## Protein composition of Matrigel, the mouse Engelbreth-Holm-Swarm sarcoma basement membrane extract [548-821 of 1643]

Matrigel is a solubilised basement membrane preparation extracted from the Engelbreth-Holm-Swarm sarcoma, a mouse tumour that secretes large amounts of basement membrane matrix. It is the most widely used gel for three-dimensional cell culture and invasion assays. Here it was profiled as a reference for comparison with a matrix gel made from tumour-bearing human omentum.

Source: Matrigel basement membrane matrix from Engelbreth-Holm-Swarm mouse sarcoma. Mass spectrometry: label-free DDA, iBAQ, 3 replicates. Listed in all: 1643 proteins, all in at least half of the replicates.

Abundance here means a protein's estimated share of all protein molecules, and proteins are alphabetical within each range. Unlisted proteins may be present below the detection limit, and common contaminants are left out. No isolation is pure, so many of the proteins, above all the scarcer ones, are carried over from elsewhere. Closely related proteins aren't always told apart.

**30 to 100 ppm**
Actl6a/Actl6b (Actin-like protein 6A) [Q9Z2N8]: known location: nucleus; Actn1 (Alpha-actinin-1) [Q7TPR4]: known location: cytoplasm and cytoskeleton; Actn4 (Alpha-actinin-4) [P57780]: known location: nucleus and cytoplasm; Adamts9 (ADAM metallopeptidase with thrombospondin type 1 motif 9) [E9PUN6]; Afg2a/Katnal2 (ATPase family gene 2 protein homolog A) [Q3UMC0]: known location: cytoplasm and mitochondrion; Ak2 (Adenylate kinase 2, mitochondrial) [Q9WTP6]: known location: mitochondrion; Aldh16a1 (Aldehyde dehydrogenase family 16 member A1) [Q571I9]; Aldh9a1 (4-trimethylaminobutyraldehyde dehydrogenase) [Q9JLJ2]: known location: cytoplasm and cytosol; Ap2a2 (AP-2 complex subunit alpha-2) [P17427]: known location: cell membrane and membrane; Arcn1 (Coatomer subunit delta) [Q5XJY5]: known location: cytoplasm and Golgi; Arf4/Arf5 (ADP-ribosylation factor 4) [P61750]: known location: Golgi and membrane; Arfgap2 (ADP-ribosylation factor GTPase-activating protein 2) [Q99K28]: known location: cytoplasm and Golgi; Arfip1 (Arfaptin-1) [G5E8V9]: known location: Golgi; Arhgap1 (Rho GTPase-activating protein 1) [Q5FWK3]: known location: cytoplasm; Arpc2 (Actin-related protein 2/3 complex subunit 2) [Q9CVB6]: known location: cytoplasm and cytoskeleton.
Asah1 (Acid ceramidase) [Q9WV54]: known location: lysosome and secreted; Atp5mf (ATP synthase F(0) complex subunit f, mitochondrial) [P56135]: known location: mitochondrion; Atp6v1b2/Atp6v1b1 (V-type proton ATPase subunit B, brain isoform) [P62814]: known location: apical cell membrane and melanosome; Atp6v1g1 (V-type proton ATPase subunit G 1) [Q9CR51]: known location: apical cell membrane; Atxn10 (Ataxin-10) [P28658]: known location: cytoplasm and perinuclear region; Bgn (Biglycan) [P28653]: known location: secreted and extracellular space; Blvrb (Flavin reductase (NADPH)) [Q923D2]: known location: cytoplasm; Canx (Calnexin) [P35564]: known location: endoplasmic reticulum and mitochondrion; Capg (Macrophage-capping protein) [P24452]: known location: nucleus and cytoplasm; Capza1 (F-actin-capping protein subunit alpha-1) [P47753]: known location: cytoplasm and cytoskeleton; Capza2 (F-actin-capping protein subunit alpha-2) [P47754]; Casc3 (Protein CASC3) [Q8K3W3]: known location: cytoplasm and perinuclear region; Ccar2 (Cell cycle and apoptosis regulator protein 2) [Q8VDP4]: known location: nucleus and cytoplasm; Cdc42/Rhog/Rhoj (Cell division control protein 42 homolog) [P60766]: known location: cell membrane and midbody; Cep135 (Centrosomal protein of 135 kDa) [Q6P5D4]: known location: cytoplasm and cytoskeleton.
Ckap4 (Cytoskeleton-associated protein 4) [Q8BMK4]: known location: endoplasmic reticulum and cell membrane; Cndp2 (Cytosolic non-specific dipeptidase) [Q9D1A2]: known location: cytoplasm; Cnn2 (Calponin-2) [Q08093]; Cnot3 (CCR4-NOT transcription complex subunit 3) [Q8K0V4]: known location: nucleus and cytoplasm; Col6a2 (Collagen alpha-2(VI) chain) [Q02788]: known location: secreted and extracellular space; Copa (Coatomer subunit alpha) [Q8CIE6]: known location: cytoplasm and Golgi; Copb1 (Coatomer subunit beta) [Q9JIF7]: known location: cytoplasm and Golgi; Cops3 (COP9 signalosome complex subunit 3) [O88543]: known location: cytoplasm and nucleus; Cops6 (COP9 signalosome complex subunit 6) [O88545]: known location: cytoplasm and nucleus; Cox5b (Cytochrome c oxidase subunit 5B, mitochondrial) [P19536]: known location: mitochondrion; Cpsf1 (Cleavage and polyadenylation specificity factor subunit 1) [Q9EPU4]: known location: nucleus and nucleoplasm; Cpsf3 (Cleavage and polyadenylation specificity factor subunit 3) [Q9QXK7]: known location: nucleus; Cpsf6 (Cleavage and polyadenylation specificity factor subunit 6) [Q6NVF9]: known location: nucleus and nucleoplasm; Crkl (Crk-like protein) [P47941]; Csrp2 (Cysteine and glycine-rich protein 2) [P97314]: known location: nucleus.
Cstf1 (Cleavage stimulation factor subunit 1) [Q99LC2]: known location: nucleus; Ctbp2 (C-terminal-binding protein 2) [P56546]: known location: nucleus and synapse; Cul3 (Cullin-3) [Q9JLV5]: known location: nucleus and Golgi; Cyb5a (Cytochrome b5) [P56395]: known location: endoplasmic reticulum and microsome membrane; Cyc1 (Cytochrome c1, heme protein, mitochondrial) [Q9D0M3]: known location: mitochondrion; Cycs (Cytochrome c, somatic) [P62897]: known location: mitochondrion; Ddx39a/Ddx39b (ATP-dependent RNA helicase DDX39A) [Q8VDW0]: known location: nucleus and cytoplasm; Dnaja2 (DnaJ homolog subfamily A member 2) [Q9QYJ0]: known location: membrane; Dnajb11 (DnaJ homolog subfamily B member 11) [Q99KV1]: known location: endoplasmic reticulum; Dpysl2/Crmp1/Dpysl4 (Dihydropyrimidinase-related protein 2) [O08553]: known location: cytoplasm and cytosol; Dyrk1a/Dyrk1b (Dual specificity tyrosine-phosphorylation-regulated kinase 1A) [Q61214]: known location: nucleus; Edc4 (Enhancer of mRNA-decapping protein 4) [Q3UJB9]: known location: cytoplasm and p-body; Eef1e1 (Eukaryotic translation elongation factor 1 epsilon-1) [Q9D1M4]: known location: cytoplasm and nucleus; Eif2a (Eukaryotic translation initiation factor 2A) [Q8BJW6]; Eif3b (Eukaryotic translation initiation factor 3 subunit B) [Q8JZQ9]: known location: cytoplasm and stress granule.
Eif3d (Eukaryotic translation initiation factor 3 subunit D) [O70194]: known location: cytoplasm; Eif3e (Eukaryotic translation initiation factor 3 subunit E) [P60229]: known location: cytoplasm and nucleus; Eif3k (Eukaryotic translation initiation factor 3 subunit K) [Q9DBZ5]: known location: nucleus and cytoplasm; Eif3l (Eukaryotic translation initiation factor 3 subunit L) [Q8QZY1]: known location: cytoplasm; Eif3m (Eukaryotic translation initiation factor 3 subunit M) [Q99JX4]: known location: cytoplasm; Eif4b (Eukaryotic translation initiation factor 4B) [Q8BGD9]; Eif4e (Eukaryotic translation initiation factor 4E) [P63073]: known location: cytoplasm and p-body; Eif4e2 (Eukaryotic translation initiation factor 4E type 2) [Q8BMB3]: known location: cytoplasm and p-body; Enah (Protein enabled homolog) [Q03173]: known location: cytoplasm and cytoskeleton; Eps8l2 (Epidermal growth factor receptor kinase substrate 8-like protein 2) [Q99K30]: known location: cytoplasm and cell projection; Epx/Mpo (Eosinophil peroxidase) [P49290]: known location: cytoplasmic granule; Fbxo2 (F-box only protein 2) [Q80UW2]: known location: cytoplasm and microsome membrane; Fh (Fumarate hydratase, mitochondrial) [P97807]: known location: mitochondrion and cytoplasm; Fscn1 (Fascin) [Q61553]: known location: cytoplasm and cytosol; Fyttd1 (UAP56-interacting factor) [Q91Z49]: known location: nucleus and nucleoplasm.
G3bp1 (Ras GTPase-activating protein-binding protein 1) [P97855]: known location: cytoplasm and cytosol; Galnt2 (Polypeptide N-acetylgalactosaminyltransferase 2) [Q6PB93]: known location: Golgi and secreted; Gata6/Gata5 (Transcription factor GATA-6) [Q61169]: known location: nucleus; Gigyf2 (GRB10-interacting GYF protein 2) [Q6Y7W8]; Gla (Alpha-galactosidase A) [P51569]: known location: lysosome; Glb1/Glb1l (Beta-galactosidase) [P23780]: known location: lysosome; Gls (Glutaminase kidney isoform, mitochondrial) [D3Z7P3]: known location: mitochondrion and cytoplasm; Gm15114 (Predicted gene 15114) [B1B0X6]; Gnai2/Gnat1/Gnai1/… (Guanine nucleotide-binding protein G(i) subunit alpha-2) [P08752]: known location: cytoplasm and cytoskeleton; Gng5 (Guanine nucleotide-binding protein G(I)/G(S)/G(O) subunit gamma-5) [Q80SZ7]: known location: cell membrane; Gnl3 (Guanine nucleotide-binding protein-like 3) [Q8CI11]: known location: nucleus and nucleolus; Gripap1 (GRIP1-associated protein 1) [Q8VD04]: known location: early endosome membrane and recycling endosome membrane; Gsn (Gelsolin) [P13020]: known location: cytoplasm and cytoskeleton; Hadha (Trifunctional enzyme subunit alpha, mitochondrial) [Q8BMS1]: known location: mitochondrion; Hadhb (Trifunctional enzyme subunit beta, mitochondrial) [Q99JY0]: known location: mitochondrion and endoplasmic reticulum.
Hcfc1/Hcfc2 (Host cell factor 1) [Q61191]: known location: nucleus and cytoplasm; Hic2 (Hypermethylated in cancer 2 protein) [Q9JLZ6]: known location: nucleus; Hint1 (Adenosine 5'-monophosphoramidase HINT1) [P70349]: known location: cytoplasm and nucleus; Hnrnpa0 (Heterogeneous nuclear ribonucleoprotein A0) [Q9CX86]: known location: nucleus; Hnrnph1 (Heterogeneous nuclear ribonucleoprotein H) [O35737]: known location: nucleus and nucleoplasm; Hnrnph2 (Heterogeneous nuclear ribonucleoprotein H2) [P70333]: known location: nucleus and nucleoplasm; Hnrnpr (Heterogeneous nuclear ribonucleoprotein Q) [Q8VHM5]; Hnrnpul2 (Heterogeneous nuclear ribonucleoprotein U-like protein 2) [Q00PI9]: known location: nucleus; Hp (Haptoglobin) [Q61646]: known location: secreted; Hs3st1 (Heparan sulfate glucosamine 3-O-sulfotransferase 1) [O35310]: known location: Golgi; Iap (IgE-binding protein) [P03975]; Igf2bp1 (Insulin-like growth factor 2 mRNA-binding protein 1) [O88477]: known location: nucleus and cytoplasm; Igha (Immunoglobulin heavy constant alpha) [A0A075B6A3]; Ighm (Immunoglobulin heavy constant mu) [P01872]: known location: secreted and cell membrane; Ighv1-62-3/Ighv1-72 (Ig heavy chain V region 186-1) [P01753].
Igkv8-27 (Immunoglobulin kappa chain variable 8-27) [A0A075B5N4]; Ilf2 (Interleukin enhancer-binding factor 2) [Q9CXY6]: known location: nucleus and nucleolus; Ilf3 (Interleukin enhancer-binding factor 3) [Q9Z1X4]: known location: nucleus and nucleolus; Impdh2 (Inosine-5'-monophosphate dehydrogenase 2) [P24547]: known location: cytoplasm and nucleus; Iqgap1/Iqgap2 (Ras GTPase-activating-like protein IQGAP1) [Q9JKF1]: known location: cell membrane and nucleus; Isy1 (Pre-mRNA-splicing factor ISY1 homolog) [Q69ZQ2]: known location: nucleus; Itih2 (Inter-alpha-trypsin inhibitor heavy chain H2) [Q61703]: known location: secreted; Kank2 (KN motif and ankyrin repeat domain-containing protein 2) [Q8BX02]: known location: cytoplasm and mitochondrion; Klf4 (Krueppel-like factor 4) [Q60793]: known location: nucleus and cytoplasm; Kpnb1 (Importin subunit beta-1) [P70168]: known location: cytoplasm and nucleus; Ldhb (L-lactate dehydrogenase B chain) [P16125]: known location: cytoplasm and mitochondrion; Lima1/Xirp2 (LIM domain and actin-binding protein 1) [Q9ERG0]: known location: cytoplasm and cell junction; Lipg (Endothelial lipase) [Q9WVG5]: known location: secreted; Lsm12 (Protein LSM12) [Q9D0R8]: known location: cytoplasm; Luc7l2 (Putative RNA-binding protein Luc7-like 2) [Q7TNC4]: known location: nucleus and nucleoplasm.
Mcm2 (DNA replication licensing factor MCM2) [P97310]: known location: nucleus and chromosome; Med15 (Mediator of RNA polymerase II transcription subunit 15) [Q924H2]: known location: cytoplasm and nucleus; Mfge8 (Lactadherin) [P21956]: known location: membrane and secreted; Mogs (Mannosyl-oligosaccharide glucosidase) [Q80UM7]: known location: endoplasmic reticulum; Mov10 (Putative helicase MOV-10) [P23249]: known location: cytoplasm and p-body; Mrpl17 (Large ribosomal subunit protein bL17m) [Q9D8P4]: known location: mitochondrion; Mrpl28 (Large ribosomal subunit protein bL28m) [Q9D1B9]: known location: mitochondrion; Mrpl4 (Large ribosomal subunit protein uL4m) [Q9DCU6]: known location: mitochondrion; Mrpl41 (Large ribosomal subunit protein mL41) [Q9CQN7]: known location: mitochondrion; Mrpl43 (Large ribosomal subunit protein mL43) [Q99N89]: known location: mitochondrion; Mrpl50 (Large ribosomal subunit protein mL50) [Q8VDT9]: known location: mitochondrion; Mrps22 (Small ribosomal subunit protein mS22) [Q9CXW2]: known location: mitochondrion; Mrps23 (Small ribosomal subunit protein mS23) [Q8VE22]: known location: mitochondrion; Mrps26 (Small ribosomal subunit protein mS26) [Q80ZS3]: known location: mitochondrion; Mta2 (Metastasis-associated protein MTA2) [Q9R190]: known location: nucleus.
Mtap (S-methyl-5'-thioadenosine phosphorylase) [Q9CQ65]: known location: cytoplasm and nucleus; Mthfd1 (C-1-tetrahydrofolate synthase, cytoplasmic) [Q922D8]: known location: cytoplasm; Mycbp (c-Myc-binding protein) [Q9EQS3]: known location: cytoplasm and nucleus; Myl3/Myl4 (Myosin light chain 3) [P09542]; Naglu (Alpha-N-acetylglucosaminidase) [O88325]; Nck1 (SH2/SH3 adapter protein Nck1) [Q99M51]: known location: cytoplasm and endoplasmic reticulum; Ndrg1 (Protein NDRG1) [Q62433]: known location: cytoplasm and cytosol; Ndufa8 (NADH dehydrogenase [ubiquinone] 1 alpha subcomplex subunit 8) [Q9DCJ5]: known location: mitochondrion; Ngp (Neutrophilic granule protein) [O08692]: known location: secreted and cytoplasmic granule; Nifk (MKI67 FHA domain-interacting nucleolar phosphoprotein) [Q91VE6]: known location: nucleus and nucleolus; Nolc1 (Nucleolar and coiled-body phosphoprotein 1) [E9Q5C9]: known location: nucleus and nucleolus; Nop58 (Nucleolar protein 58) [Q6DFW4]: known location: nucleus and nucleolus; Nufip2 (FMR1-interacting protein NUFIP2) [Q5F2E7]: known location: nucleus and cytoplasm; Numa1 (Nuclear mitotic apparatus protein 1) [E9Q7G0]: known location: nucleus and nucleoplasm; Nup133 (Nuclear pore complex protein Nup133) [Q8R0G9]: known location: nucleus and nuclear pore complex.
Nup214 (Nuclear pore complex protein Nup214) [Q80U93]: known location: nucleus and nuclear pore complex; Nup88 (Nuclear pore complex protein Nup88) [Q8CEC0]: known location: nucleus and nuclear pore complex; Oat (Ornithine aminotransferase, mitochondrial) [P29758]: known location: mitochondrion; Ogdhl (2-oxoglutarate dehydrogenase-like, mitochondrial) [B2RXT3]; Orm2/Orm1 (Alpha-1-acid glycoprotein 2) [P07361]: known location: secreted; Ostf1 (Osteoclast-stimulating factor 1) [Q62422]: known location: cytoplasm; P3h2 (Prolyl 3-hydroxylase 2) [Q8CG71]: known location: endoplasmic reticulum and sarcoplasmic reticulum; Pabpn1 (Polyadenylate-binding protein 2) [Q8CCS6]: known location: cytoplasm and nucleus; Pafah1b2 (Platelet-activating factor acetylhydrolase IB subunit alpha2) [Q61206]: known location: cytoplasm; Pccb (Propionyl-CoA carboxylase beta chain, mitochondrial) [Q99MN9]: known location: mitochondrion; Pcyox1 (Prenylcysteine oxidase 1) [Q9CQF9]: known location: lysosome; Peg10 (Retrotransposon-derived protein PEG10) [Q7TN75]: known location: extracellular vesicle membrane and cytoplasm; Pi15 (Peptidase inhibitor 15) [Q8BS03]: known location: secreted; Pkm (Pyruvate kinase PKM) [P52480]: known location: cytoplasm and nucleus; Plin3 (Perilipin-3) [Q9DBG5]: known location: lipid droplet and endosome membrane.
Plrg1 (Pleiotropic regulator 1) [Q922V4]: known location: nucleus; Poldip2 (Polymerase delta-interacting protein 2) [Q91VA6]: known location: mitochondrion and nucleus; Polr2b (DNA-directed RNA polymerase II subunit RPB2) [Q8CFI7]: known location: nucleus; Prdx5 (Peroxiredoxin-5, mitochondrial) [P99029]: known location: mitochondrion and cytoplasm; Prmt1 (Protein arginine N-methyltransferase 1) [Q9JIF0]: known location: nucleus and nucleoplasm; Prpf40a (Pre-mRNA-processing factor 40 homolog A) [Q9R1C7]: known location: nucleus; Prpf6 (Pre-mRNA-processing factor 6) [Q91YR7]: known location: nucleus and nucleoplasm; Prpf8 (Pre-mRNA-processing-splicing factor 8) [Q99PV0]: known location: nucleus; Prrc2a (Protein PRRC2A) [Q7TSC1]: known location: cytoplasm and nucleus; Psma6 (Proteasome subunit alpha type-6) [Q9QUM9]: known location: cytoplasm and nucleus; Psmc2 (26S proteasome regulatory subunit 7) [P46471]: known location: cytoplasm; Psmc3 (26S proteasome regulatory subunit 6A) [O88685]: known location: cytoplasm and nucleus; Psmc4 (26S proteasome regulatory subunit 6B) [P54775]: known location: cytoplasm and nucleus; Psmc5 (26S proteasome regulatory subunit 8) [P62196]: known location: cytoplasm and nucleus; Psmc6 (26S proteasome regulatory subunit 10B) [P62334]: known location: cytoplasm and nucleus.
Psmd1 (26S proteasome non-ATPase regulatory subunit 1) [Q3TXS7]; Psmd4 (26S proteasome non-ATPase regulatory subunit 4) [O35226]; Psmd5 (26S proteasome non-ATPase regulatory subunit 5) [Q8BJY1]; Psme1 (Proteasome activator complex subunit 1) [P97371]; Psmf1 (Proteasome inhibitor PI31 subunit) [Q8BHL8]: known location: cytoplasm and endoplasmic reticulum; Pycr2/Pycr1 (Pyrroline-5-carboxylate reductase 2) [Q922Q4]: known location: cytoplasm and mitochondrion; Pycr3 (Pyrroline-5-carboxylate reductase 3) [Q9DCC4]: known location: cytoplasm; Qrich1 (Transcriptional regulator QRICH1) [Q3UA37]: known location: nucleus and cytoplasm; Rab14 (Ras-related protein Rab-14) [Q91V41]: known location: recycling endosome and early endosome membrane; Rab5c/Rab5a/Rab5b (Ras-related protein Rab-5C) [P35278]: known location: cell membrane and early endosome membrane; Rab6b/Rab6a/Rab39a (Ras-related protein Rab-6B) [P61294]: known location: Golgi and endoplasmic reticulum; Rac1/Rac3 (Ras-related C3 botulinum toxin substrate 1) [P63001]: known location: cell membrane and melanosome; Rac2 (Ras-related C3 botulinum toxin substrate 2) [Q05144]: known location: cytoplasm and membrane; Rai14 (Ankycorbin) [Q9EP71]: known location: cytoplasm and cytoskeleton; Rala/Ralb (Ras-related protein Ral-A) [P63321]: known location: cell membrane and cleavage furrow.
Rcn2 (Reticulocalbin-2) [Q8BP92]: known location: endoplasmic reticulum; Robo2 (Roundabout homolog 2) [Q7TPD3]: known location: membrane; Rock1 (Rho-associated protein kinase 1) [P70335]: known location: cytoplasm and cytoskeleton; Rpf1 (Ribosome production factor 1) [Q7TND5]: known location: nucleus and nucleolus; Rpf2 (Ribosome production factor 2 homolog) [Q9JJ80]: known location: nucleus and nucleolus; Rpl36a (Large ribosomal subunit protein eL42) [P83882]: known location: cytoplasm; Rplp0 (Large ribosomal subunit protein uL10) [P14869]: known location: nucleus and cytoplasm; Rprd1b (Regulation of nuclear pre-mRNA domain-containing protein 1B) [Q9CSU0]: known location: nucleus; Rps27l (Small ribosomal subunit protein eS27-like) [Q6ZWY3]; Rrbp1 (Ribosome-binding protein 1) [Q99PL5]: known location: endoplasmic reticulum; Rrs1 (Ribosome biogenesis regulatory protein homolog) [Q9CYH6]: known location: nucleus and nucleolus; Sap130 (Histone deacetylase complex subunit SAP130) [Q8BIH0]: known location: nucleus; Sar1b/Sar1a (Small COPII coat GTPase SAR1B) [Q9CQC9]: known location: endoplasmic reticulum and Golgi; Sars1 (Serine--tRNA ligase, cytoplasmic) [P26638]: known location: cytoplasm and nucleus; Scfd1 (Sec1 family domain-containing protein 1) [Q8BRF7]: known location: cytoplasm and endoplasmic reticulum.
Sdf2l1 (Stromal cell-derived factor 2-like protein 1) [Q9ESP1]: known location: endoplasmic reticulum; Sec16a (Protein transport protein Sec16A) [E9QAT4]: known location: endoplasmic reticulum and Golgi; Sec24a (Protein transport protein Sec24A) [Q3U2P1]: known location: cytoplasmic vesicle and copii-coated vesicle membrane; Sec31a (Protein transport protein Sec31A) [Q3UPL0]: known location: cytoplasm and cytoplasmic vesicle; Selenof (Selenoprotein F) [Q9ERR7]: known location: endoplasmic reticulum; Serbp1 (SERPINE1 mRNA-binding protein 1) [Q9CY58]: known location: cytoplasm and nucleus; Sf3a1 (Splicing factor 3A subunit 1) [Q8K4Z5]: known location: nucleus; Sf3b2 (Splicing factor 3B subunit 2) [Q3UJB0]: known location: nucleus; Sf3b3 (Splicing factor 3B subunit 3) [Q921M3]: known location: nucleus; Sh3gl1/Sh3gl2 (Endophilin-A2) [Q62419]: known location: cytoplasm and early endosome membrane; Sin3a (Paired amphipathic helix protein Sin3a) [Q60520]: known location: nucleus and nucleolus; Smad2/Smad3/Smad9 (Mothers against decapentaplegic homolog 2) [Q62432]: known location: cytoplasm and nucleus; Smap1 (Stromal membrane-associated protein 1) [Q91VZ6]: known location: cell membrane; Smarca4 (SWI/SNF-related matrix-associated actin-dependent regulator of chromatin subfamily A member 4) [Q3TKT4]: known location: nucleus; Smarcc1 (SWI/SNF complex subunit SMARCC1) [P97496]: known location: nucleus and cytoplasm.
Smarcd1/Smarcd3/Smarcd2 (SWI/SNF-related matrix-associated actin-dependent regulator of chromatin subfamily D member 1) [Q61466]: known location: nucleus; Smarce1 (SWI/SNF-related matrix-associated actin-dependent regulator of chromatin subfamily E member 1) [O54941]: known location: nucleus; Smc1a (Structural maintenance of chromosomes protein 1A) [Q9CU62]: known location: nucleus and chromosome; Snrnp40 (U5 small nuclear ribonucleoprotein 40 kDa protein) [Q6PE01]: known location: nucleus; Sorbs3 (Vinexin) [Q9R1Z8]: known location: cell junction and focal adhesion; Spta1 (Spectrin alpha chain, erythrocytic 1) [P08032]: known location: cytoplasm and cytoskeleton; Sptan1 (Spectrin alpha chain, non-erythrocytic 1) [P16546]: known location: cytoplasm and cytoskeleton; Sptb (Spectrin beta chain, erythrocytic) [P15508]: known location: cytoplasm and cytoskeleton; Sptbn1 (Spectrin beta chain, non-erythrocytic 1) [Q62261]: known location: cytoplasm and cytoskeleton; Sptbn2 (Spectrin beta chain) [Q68FG2]; Srsf10 (Serine/arginine-rich splicing factor 10) [Q9R0U0]: known location: nucleus; Srsf5 (Serine/arginine-rich splicing factor 5) [O35326]: known location: nucleus; Ssbp1 (Single-stranded DNA-binding protein, mitochondrial) [Q9CYR0]: known location: mitochondrion; St13 (Hsc70-interacting protein) [Q99L47]: known location: cytoplasm; Stat3 (Signal transducer and activator of transcription 3) [P42227]: known location: cytoplasm and nucleus.
Stau1/Stau2 (Double-stranded RNA-binding protein Staufen homolog 1) [Q9Z108]: known location: cytoplasm and rough endoplasmic reticulum; Strn4 (Striatin-4) [P58404]: known location: cytoplasm and membrane; Sumf1 (Formylglycine-generating enzyme) [Q8R0F3]: known location: endoplasmic reticulum; Syap1 (Synapse-associated protein 1) [Q9D5V6]: known location: cytoplasm and perinuclear region; Syncrip (Heterogeneous nuclear ribonucleoprotein Q) [Q7TMK9]: known location: nucleus and nucleoplasm; Tagln2 (Transgelin-2) [Q9WVA4]; Tead1 (Transcriptional enhancer factor TEF-1) [P30051]: known location: nucleus; Tfap4 (Activator protein 4) [Q9JIZ5]; Timm50 (Mitochondrial import inner membrane translocase subunit TIM50) [Q9D880]: known location: mitochondrion; Tln1 (Talin-1) [P26039]: known location: cell projection and ruffle membrane; Tmod3 (Tropomodulin-3) [Q9JHJ0]: known location: cytoplasm and cytoskeleton; Tnpo1/Tnpo2 (Transportin-1) [Q8BFY9]: known location: cytoplasm and nucleus; Tpm3 (Tropomyosin alpha-3 chain) [P21107]: known location: cytoplasm and cytoskeleton; Tpm4 (Tropomyosin alpha-4 chain) [Q6IRU2]: known location: cytoplasm and cytoskeleton; Tpt1 (Translationally-controlled tumor protein) [P63028]: known location: cytoplasm.
Triobp (TRIO and F-actin-binding protein) [Q99KW3]: known location: nucleus and cytoplasm; Txn (Thioredoxin) [P10639]: known location: nucleus and cytoplasm; Txnl1 (Thioredoxin-like protein 1) [Q8CDN6]: known location: cytoplasm and nucleus; U2surp (U2 snRNP-associated SURP motif-containing protein) [Q6NV83]: known location: nucleus; Ubap2 (Ubiquitin-associated protein 2) [Q91VX2]: known location: nucleus and chromosome; Ube2v2/Ube2v1 (Ubiquitin-conjugating enzyme E2 variant 2) [Q9D2M8]; Ubqln4 (Ubiquilin-4) [Q99NB8]: known location: nucleus and cytoplasm; Uso1 (General vesicular transport factor p115) [Q9Z1Z0]: known location: cytoplasm and cytosol; Usp14 (Ubiquitin carboxyl-terminal hydrolase 14) [Q9JMA1]: known location: cytoplasm and cell membrane; Utp11 (Probable U3 small nucleolar RNA-associated protein 11) [Q9CZJ1]: known location: nucleus and nucleolus; Xpo1 (Exportin-1) [Q6P5F9]: known location: cytoplasm and nucleus; Xrn2 (5'-3' exoribonuclease 2) [Q9DBR1]: known location: nucleus and nucleolus; Ywhag (14-3-3 protein gamma) [P61982]: known location: cytoplasm and cytosol; Zc3h14 (Zinc finger CCCH domain-containing protein 14) [Q8BJ05]: known location: nucleus; Zcchc8 (Zinc finger CCHC domain-containing protein 8) [Q9CYA6]: known location: nucleus and nucleoplasm.
Znf207 (BUB3-interacting and GLEBS motif-containing protein ZNF207) [Q9JMD0]: known location: nucleus and chromosome; Znf326 (DBIRD complex subunit ZNF326) [O88291]: known location: nucleus; Znf622 (Cytoplasmic 60S subunit biogenesis factor ZNF622) [Q91VY9]: known location: cytoplasm and nucleus; Znf638 (Zinc finger protein 638) [Q61464]: known location: nucleus.